Homo sapiens UTP14A, U3 small nucleolar RNA-associated protein 14 homolog A (entries 1 to 283 of 849)

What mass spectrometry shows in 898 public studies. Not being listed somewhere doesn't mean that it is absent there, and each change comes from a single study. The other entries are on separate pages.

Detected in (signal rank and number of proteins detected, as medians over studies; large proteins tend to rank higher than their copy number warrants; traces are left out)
• RC-K8 cells [#260 of 7800 (1 study)]
• urothelial cells [#250 of 7500 (1 study)]
• cultured breast cell line [#240 of 6900 (1 study)]
• urothelial cells (Homo sapiens with BK polyomavirus) [#260 of 7500 (1 study)]
• renal proximal tubular epithelial cells (Homo sapiens with BK polyomavirus) [#310 of 7500 (1 study)]
• renal proximal tubular epithelial cells [#310 of 7500 (1 study)]
• 1BR3-hTERT cells [#370 of 7400 (1 study)]
• KYSE-270 cells [#400 of 8300 (1 study)]
• RCC4 cells [#390 of 6300 (1 study)]
• NCI-H929 cells [#470 of 8500 (1 study)]
• A549 cells (Homo sapiens with Simian adenovirus Y25 with Severe acute respiratory syndrome coronavirus 2) [#430 of 6400 (1 study)]
• MEL202 R625G-DEG cells [#510 of 7900 (1 study)]
• giant cell tumor of bone cells [#540 of 7000 (1 study)]
• brain organoids (Homo sapiens with Oropouche virus) [#470 of 5200 (1 study)]
• Flp-In T-REx 293 cells [#590 of 8300 (1 study)]
• cancer cell lines [#580 of 6900 (2 studies, 500 to 660)]
• NCI-H1568 cells [#620 of 7200 (1 study)]
• HaCaT cells (Homo sapiens with Human alphaherpesvirus 1) [#560 of 5800 (1 study)]
• K029A cells [#610 of 6600 (1 study)]
• TIG-3 cells [#620 of 6700 (1 study)]
• NALM-6 cells [#720 of 8100 (1 study)]
• bone marrow mesenchymal stem cells [#690 of 7100 (1 study)]
• SEM cells [#750 of 8100 (1 study)]
• BxPC-3 cells [#490 of 3400 (2 studies, 460 to 520)]
• embryonic stem cells [#710 of 7100 (6 studies, 560 to 2100)]
• osteosarcoma cells [#720 of 7100 (1 study)]
• JJN-3 cells [#830 of 8400 (1 study)]
• MDA-MB-231-LM2 cells [#680 of 5600 (1 study)]
• Hep3B2.1-7 cells [#740 of 6600 (1 study)]
• T2 cells [#620 of 4700 (1 study)]
• fibroblasts (Homo sapiens with Human betaherpesvirus 5) [#790 of 6900 (1 study)]
• SNU-423 cells [#780 of 6600 (1 study)]
• DAOY cells [#840 of 7000 (1 study)]
• SNU-C5 cells (Homo sapiens with Escherichia coli) [#990 of 9100 (1 study)]
• SU.86.86 cells [#930 of 7900 (1 study)]
• GP2d cells [#830 of 6200 (1 study)]
• embryoid bodies [#900 of 7200 (1 study)]
• SNU-C5 cells [#970 of 8000 (1 study)]
• N/TERT-1 keratinocytes [#920 of 6900 (1 study)]
• AGS cells [#800 of 5300 (3 studies, 780 to 1700)]
• A375 cells [#860 of 6000 (12 studies, middle half 760 to 1100)]
• HEK293T cells (Homo sapiens with Severe acute respiratory syndrome coronavirus 2) [#800 of 5200 (1 study)]
• BT-20 cells [#1000 of 8100 (1 study)]
• OV231 cells [#960 of 7200 (1 study)]
• LM2 cells [#980 of 7400 (1 study)]
• Huh7 cells (Homo sapiens with MERS coronavirus) [#950 of 6900 (1 study)]
• MD55A3 cells [#1000 of 7700 (1 study)]
• prostate cancer cells [#800 of 4500 (4 studies, 450 to 2800)]
• Huh7 cells (Homo sapiens with SARS coronavirus) [#980 of 6500 (1 study)]
• SUM159PT cells [#910 of 5600 (6 studies, 410 to 2400)]
• A549-hACE2 cells (Homo sapiens with Severe acute respiratory syndrome coronavirus 2) [#1000 of 6700 (1 study)]
• stem cell-derived cerebral organoids [#920 of 5600 (1 study)]
• RKO cells [#960 of 5900 (7 studies, 560 to 1200)]
• PSN1 cells [#1200 of 8900 (1 study)]
• A549-hACE2 cells [#1000 of 6700 (1 study)]
• SW480 and SW620 cells [#760 of 3700 (1 study)]
• RD cells (Homo sapiens with Enterovirus A71) [#640 of 2600 (1 study)]
• KBM-7 cells [#1100 of 7500 (1 study)]
• 293T cells (Homo sapiens with Severe acute respiratory syndrome coronavirus 2) [#1100 of 7600 (1 study)]
• HFFF-TERT fibroblasts [#1000 of 6900 (2 studies, 1000 to 1100)]
• HFFF-TERT fibroblasts (Homo sapiens with Human betaherpesvirus 5) [#1100 of 7000 (2 studies, 980 to 1200)]
• fibroblasts (Homo sapiens with Murine respirovirus) [#1100 of 7300 (1 study)]
• A549 cells (Homo sapiens with Human adenovirus C serotype 5) [#960 of 5600 (1 study)]
• HFFF-TERT fibroblasts (Homo sapiens with Vaccinia virus) [#1100 of 6900 (2 studies)]
• KMS-34 cells [#890 of 4700 (1 study)]
• cultured cancer cells [#1200 of 8300 (1 study)]
• BeWo b30 cells [#860 of 4000 (1 study)]
• T-ALL cells [#950 of 4800 (2 studies, 740 to 1200)]
• naive pluripotent stem cells [#900 of 4300 (1 study)]
• SIG-M5 cells [#1100 of 5800 (1 study)]
• fibroblasts [#1200 of 7300 (3 studies, 1100 to 1700)]
• RH36 cells [#910 of 4300 (1 study)]
• SF188 cells [#750 of 2800 (1 study)]
• colorectal cancer organoids [#1100 of 6300 (2 studies, 670 to 1600)]
• Ewing sarcoma xenograft tumors (Homo sapiens with Mus musculus) [#1100 of 5600 (1 study)]
• OMM2.3 cells [#830 of 3300 (1 study)]
• HEK293T cells (Homo sapiens with Human immunodeficiency virus 2) [#430 of 890 (1 study)]
• osteoblasts [#1200 of 7100 (1 study)]
• NCM460 cells [#530 of 1300 (1 study)]
• PLB-985 cells [#1100 of 5900 (1 study)]
• SW480 cells [#1200 of 6900 (7 studies, 830 to 1800)]
• Hs 578T cells [#1100 of 5600 (2 studies, 760 to 1400)]
• HCT116 cells [#1100 of 5700 (29 studies, middle half 910 to 1600)]
• PEO1 cells [#1200 of 6300 (1 study)]
• mesenchymal stem cells [#1200 of 6900 (2 studies, 700 to 1800)]
• HPAC cells [#1200 of 6100 (1 study)]
• acute myeloid leukemia cells [#1000 of 4300 (1 study)]
• induced pluripotent stem cells [#1300 of 7300 (18 studies, middle half 910 to 1600)]
• hTERT RPE-1 cells [#1400 of 7800 (2 studies, 930 to 1800)]
• Huh7 cells (Homo sapiens with Severe acute respiratory syndrome coronavirus 2) [#1200 of 5900 (2 studies, 1100 to 1200)]
• A549-ACE2 cells [#1200 of 5700 (3 studies, 950 to 2400)]
• A375R cells [#1200 of 5600 (1 study)]
• U2OS cells [#1300 of 6500 (14 studies, middle half 650 to 1900)]
• CHME3 cells [#960 of 3800 (1 study)]
• LS180 cells [#1600 of 11000 (1 study)]
• ARPE-19 cells [#1400 of 8300 (1 study)]
• HEL92.1.7 cells [#1200 of 5800 (1 study)]
• A549-ACE2 cells (Homo sapiens with Severe acute respiratory syndrome coronavirus 2) [#1200 of 5700 (3 studies, 930 to 2300)]
• SK-N-SH cells (Homo sapiens with Severe acute respiratory syndrome coronavirus 2) [#1100 of 4600 (1 study)]
• ERα-CALUX cells [#1100 of 4700 (1 study)]
• MIA PaCa-2 cells [#1200 of 5600 (10 studies, middle half 920 to 1500)]
• OCI-AML2 cells [#1200 of 5200 (2 studies, 880 to 1400)]
• iPSC-derived cardioids [#1100 of 4600 (1 study)]
• HMy2.C1R cells [#1400 of 7700 (1 study)]
• SD-1 cells [#1200 of 5700 (1 study)]
• H1792 cells [#870 of 2900 (1 study)]
• gastric cancer cell lines [#1400 of 7500 (1 study)]
• MDA-MB-435 cells [#740 of 2000 (1 study)]
• HMC3 cells [#1500 of 8100 (2 studies, 1200 to 1800)]
• ovarian clear cell carcinoma cells [#1300 of 6100 (1 study)]
• OCI-AML3 cells [#1100 of 4300 (3 studies, 1000 to 1400)]
• luminal progenitor cells [#1300 of 5800 (1 study)]
• TT cells [#1500 of 8100 (1 study)]
• KM12 cells [#1200 of 5500 (2 studies, 1200 to 1300)]
• 451Lu cells [#1100 of 4000 (1 study)]
• Panc-1 cells [#1300 of 6200 (6 studies, 550 to 2500)]
• LS1034 cells [#1500 of 7900 (1 study)]
• SK-N-BE(2) cells [#1300 of 5600 (1 study)]
• HCCLM3 cells [#1300 of 5800 (1 study)]
• Burkitt lymphoma tumor [#1200 of 4900 (1 study)]
• OVCAR-3 cells [#1500 of 7300 (3 studies, 1400 to 2400)]
• CD4+ T cells [#1300 of 5200 (4 studies, 610 to 1900)]
• OCI-Ly1 cells [#1600 of 7900 (1 study)]
• A549 cells (Homo sapiens with Severe acute respiratory syndrome coronavirus 2) [#1200 of 4500 (3 studies, 990 to 1400)]
• HAP1 cells [#1500 of 7100 (10 studies, middle half 850 to 2000)]
• A549 cells [#1400 of 6300 (26 studies, middle half 1100 to 1800)]
• HT-1080 cells [#1300 of 5000 (5 studies, 820 to 2600)]
• iPS cells [#1000 of 3400 (5 studies, 910 to 1600)]
• LNCaP AI cells [#1500 of 6700 (1 study)]
• HEK293T cells [#1300 of 5400 (41 studies, middle half 750 to 1600)]
• MelJuSo cells [#1300 of 5000 (2 studies, 910 to 1700)]
• kidney tubular epithelial cells [#1700 of 9200 (1 study)]
• 1321N1 cells [#1900 of 11000 (1 study)]
• valve interstitial cells [#1600 of 7600 (1 study)]
• UM-UC-3 cells [#1200 of 4100 (2 studies, 1100 to 1300)]
• 293T cells [#1300 of 5400 (2 studies, 1100 to 1600)]
• SCC13 cells [#1200 of 4400 (1 study)]
• RD cells [#1600 of 7700 (2 studies, 1200 to 2000)]
• JeKo-1 cells [#1400 of 5500 (1 study)]
• OCI-AML5 cells [#1400 of 5900 (1 study)]
• SKOV3-IP1 cells [#1500 of 6300 (1 study)]
• U937 cells [#1400 of 5400 (6 studies, 910 to 2300)]
• COR-L24 cells [#1700 of 8500 (1 study)]
• A-498 cells [#1600 of 7400 (1 study)]
• HEK293T cells (Homo sapiens with Human immunodeficiency virus 1) [#570 of 880 (1 study)]
• MDA-MB-468 cells [#1600 of 6700 (3 studies, 680 to 2000)]
• THP-1 macrophages (Homo sapiens with Vaccinia virus) [#1600 of 7200 (1 study)]
• H460 cells [#1300 of 4800 (2 studies, 1000 to 1600)]
• Caco-2 cells [#1600 of 6800 (3 studies, 1400 to 3200)]
• pancreatic cancer cell lines [#1100 of 3500 (1 study)]
• T24 cells [#1500 of 5700 (3 studies, 840 to 2200)]
• K562 cells [#1500 of 6100 (21 studies, middle half 970 to 1600)]
• HSC-6 cells [#1100 of 3200 (1 study)]
• tumor pericytes [#1500 of 5600 (1 study)]
• MCF7 and T47D cells [#1700 of 7400 (1 study)]
• HEK293 cells [#1600 of 6200 (42 studies, middle half 1200 to 2000)]
• Caco-2 cells (Homo sapiens with Severe acute respiratory syndrome coronavirus 2) [#1400 of 5100 (4 studies, 830 to 1700)]
• proximal tubular epithelial cells [#1600 of 6400 (1 study)]
• Flp-In 293 cells [#1700 of 7700 (1 study)]
• urothelial tumoroids [#1200 of 3800 (1 study)]
• SW1463 cells [#1800 of 8600 (1 study)]
• HLE-B3 cells [#1400 of 4600 (1 study)]
• CHP-212 cells [#880 of 1900 (1 study)]
• T-REx-293 cells [#1700 of 7100 (2 studies, 1300 to 2100)]
• SK-N-BE(2) cells (Homo sapiens with Human alphaherpesvirus 3) [#1500 of 5600 (1 study)]
• HaCaT cells [#1700 of 7100 (4 studies, 420 to 2400)]
• AMO-1 cells [#1300 of 3900 (2 studies, 980 to 1600)]
• Calu-3 cells [#1700 of 7400 (2 studies, 960 to 2500)]
• SH-SY5Y cells [#1800 of 7500 (13 studies, middle half 1500 to 2200)]
• EOL-1 cells [#1600 of 5900 (1 study)]
• MRC-5 cells (Homo sapiens with Simian adenovirus Y25 with Severe acute respiratory syndrome coronavirus 2) [#1600 of 5900 (1 study)]
• 143B cells [#1400 of 4500 (1 study)]
• OCI cells [#1100 of 2900 (1 study)]
• MCF10A cells [#1500 of 5600 (9 studies, middle half 1400 to 1800)]
• RPMI-8226 cells [#1600 of 6200 (2 studies, 570 to 2700)]
• A549 cells (Homo sapiens with Influenza A virus) [#1700 of 7100 (4 studies, 690 to 2600)]
• SW1990 cells [#1700 of 7000 (1 study)]
• Kasumi-1 cells [#1400 of 4500 (3 studies, 800 to 1500)]
• SK-BR-3 cells [#1500 of 5600 (3 studies, 620 to 2100)]
• U1 cells (Homo sapiens with Human immunodeficiency virus 1) [#1700 of 6400 (1 study)]
• PL-21 cells [#1600 of 5700 (1 study)]
• KG-1 cells [#1600 of 6000 (1 study)]
• UT-7 cells [#1600 of 5900 (1 study)]
• foreskin fibroblasts [#1800 of 7200 (1 study)]
• SKM-1 cells [#1600 of 6000 (1 study)]
• SK-MEL-28 cells [#1800 of 7000 (2 studies, 1700 to 1800)]
• HFFF-TERT fibroblasts (Homo sapiens with human cytomegalovirus) [#1600 of 5800 (1 study)]
• Jurkat cells [#1700 of 6200 (15 studies, middle half 1500 to 2300)]
• NCI-H23 cells [#1600 of 5400 (2 studies, 1200 to 1900)]
• Huh7 cells [#1800 of 7400 (9 studies, middle half 1200 to 2000)]
• pluripotent stem cells [#1600 of 5600 (1 study)]
• EBC-1 cells [#1500 of 5000 (2 studies, 1200 to 1800)]
• LUHMES cells [#1500 of 4700 (2 studies, 1400 to 1500)]
• HUVEC-CS cells [#1600 of 5900 (1 study)]
• CD34+ hematopoietic stem/progenitor cells [#1800 of 7000 (1 study)]
• MV4-11 cells [#1700 of 6700 (5 studies, 1200 to 5000)]
• bladder cancer cell lines [#1500 of 4900 (1 study)]
• trophectoderm-like cells [#2000 of 8600 (1 study)]
• iPSC-derived cardiac cells [#1800 of 6800 (1 study)]
• AsPC-1 cells [#1600 of 5300 (2 studies, 1300 to 1900)]
• KG-1a cells [#1700 of 6000 (1 study)]
• HT-29 cells [#1800 of 7100 (6 studies, 590 to 2300)]
• SK-N-SH cells [#1200 of 3300 (1 study)]
• A431 cells [#1900 of 8000 (2 studies, 930 to 2900)]
• fibroblasts (Homo sapiens with human cytomegalovirus) [#1800 of 6600 (1 study)]
• GAMG cells [#1800 of 7000 (2 studies, 1600 to 2000)]
• Patu-T cells [#1200 of 2800 (1 study)]
• ME-1 cells [#1700 of 5800 (1 study)]
• C-28/I2 cells [#1400 of 3800 (1 study)]
• SK-N-SH cells (Homo sapiens with Japanese encephalitis virus) [#1200 of 3200 (1 study)]
• BJ-5ta cells [#1800 of 6400 (1 study)]
• PC-3 cells [#1800 of 6600 (8 studies, middle half 1600 to 2400)]
• dermal microvascular endothelial cells [#1800 of 6700 (2 studies, 1000 to 2600)]
• pancreatic cancer cells [#1800 of 6300 (3 studies, 440 to 1900)]
• HD-MB03 cells [#1500 of 4300 (2 studies, 1100 to 1800)]
• Calu-3 cells (Homo sapiens with Severe acute respiratory syndrome coronavirus 2) [#1900 of 7400 (4 studies, 830 to 2600)]
• H4 cells [#1600 of 5100 (1 study)]
• SW620 cells [#1800 of 6500 (5 studies, 970 to 2300)]
• HL-60 cells [#1700 of 5500 (4 studies, 830 to 3700)]
• WM239A cells [#1900 of 7200 (1 study)]
• hematopoietic stem cells [#1300 of 3500 (1 study)]
• KCNR cells [#2100 of 8700 (1 study)]
• RT-112 cells [#1200 of 2600 (2 studies, 1000 to 1300)]
• colon cancer cells [#1800 of 6100 (1 study)]
• D283 Med cells [#2200 of 9600 (1 study)]
• MOLT-4 cells [#1700 of 5600 (2 studies, 1600 to 1900)]
• Expi293F cells [#1400 of 3400 (1 study)]
• cholangiocytes [#2000 of 7500 (1 study)]
• AC16 cells (Homo sapiens with Severe acute respiratory syndrome coronavirus 2) [#1500 of 4400 (1 study)]
• SK-N-SH cells (Homo sapiens with West Nile virus) [#1300 of 3200 (1 study)]
• MM.1S cells [#1800 of 5600 (8 studies, middle half 1400 to 2300)]
• NB1 cells [#2100 of 8300 (2 studies, 2100 to 2200)]
• low-grade serous ovarian carcinoma cell lines [#1700 of 5500 (1 study)]
• OE33 cells [#1600 of 4600 (2 studies, 1300 to 1900)]
• BT-549 cells [#1800 of 5900 (4 studies, 1700 to 2900)]
• SUIT-2.028 cells [#990 of 1700 (1 study)]
• SW1710 cells [#1200 of 2500 (1 study)]
• A431/CCKBR cells [#1400 of 3500 (1 study)]
• urothelial tumor cells [#1500 of 3700 (1 study)]
• MEG-01 cells [#2100 of 7300 (2 studies, 2000 to 2100)]
• HFFF2 cells (Homo sapiens with Human betaherpesvirus 5) [#2000 of 6800 (1 study)]
• ML-2 cells [#1800 of 5800 (1 study)]
• ChiPS4 cells [#1500 of 3900 (1 study)]
• SET-2 cells [#1900 of 5900 (1 study)]
• neural progenitor cells [#2100 of 7300 (3 studies, 1900 to 3300)]
• Ramos cells [#1600 of 4500 (5 studies, 1300 to 4700)]
• A1847 cells [#1600 of 4400 (1 study)]
• OV81.2 cells [#2100 of 7200 (1 study)]
• HepG2 cells [#1900 of 6200 (19 studies, middle half 1600 to 2300)]
• NB4 cells [#1700 of 4900 (2 studies, 1600 to 1900)]
• H1299 cells [#1900 of 5900 (2 studies, 1300 to 2500)]
• MO3.13 cells [#1200 of 2400 (2 studies, 740 to 1700)]
• A549 cells (Homo sapiens with Influenza B virus) [#1800 of 5300 (1 study)]
• lymphoma cell lines [#2400 of 9100 (1 study)]
• MCF7 cells [#1900 of 5900 (21 studies, middle half 870 to 2200)]
• SK-MEL-239 cells [#1700 of 4700 (1 study)]
• NLF cells [#1500 of 3600 (1 study)]
• BT-474 cells [#1900 of 5800 (4 studies, 400 to 2600)]
• U-87 MG cells [#2200 of 7900 (2 studies, 1800 to 2600)]
• cancer-associated fibroblasts [#2000 of 6700 (2 studies, 1200 to 2900)]
• neural stem cells [#2300 of 8400 (2 studies, 530 to 4100)]
• Panc 10.05 cells [#1900 of 5500 (1 study)]
• lymphoblastoid cells [#1500 of 3600 (2 studies, 1100 to 2000)]
• pericytes (Homo sapiens with Severe acute respiratory syndrome coronavirus 2) [#2000 of 6500 (1 study)]
• HPNE cells [#1800 of 4900 (1 study)]
• WM-266-4 cells [#1300 of 2500 (1 study)]
• VM-Cub-1 cells [#1200 of 2400 (1 study)]
• LS174T cells [#1800 of 4700 (2 studies, 1700 to 1800)]
• peripheral blood AML blasts [#1900 of 5500 (1 study)]
• NBL-S cells [#1600 of 3900 (1 study)]
• HUVEC [#2000 of 6300 (6 studies, 1100 to 3100)]
• AML cells [#2000 of 5800 (4 studies, 59 to 2500)]
• breast [#2000 of 5900 (1 study)]
• imBMEP-A cells [#1500 of 3500 (1 study)]
• MOLM-13 cells [#1800 of 4800 (4 studies, 1500 to 2000)]
• H9 embryonic stem cells [#1700 of 4600 (1 study)]
• RS4;11 cells [#2000 of 5800 (1 study)]
• neuroblastoma cells [#1300 of 2700 (2 studies, 870 to 1800)]
• OKF6/TERT1 cells [#1700 of 4100 (1 study)]
• liver sinusoidal endothelial cells [#2200 of 6800 (1 study)]
• cervical squamous cell carcinoma cells [#2100 of 6300 (1 study)]
• LNCaP cells [#2000 of 6000 (7 studies, 1000 to 2800)]
• iPSC-derived endothelial cells [#2100 of 6700 (1 study)]